# Cer 18:1;O/24:2

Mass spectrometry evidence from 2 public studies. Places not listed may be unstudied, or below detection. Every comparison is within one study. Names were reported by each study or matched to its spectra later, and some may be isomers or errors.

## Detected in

  subcutaneous adipose tissue (Homo sapiens)	1 study
  visceral adipose tissue (Homo sapiens)	1 study
  U2OS cells (Homo sapiens)	1 study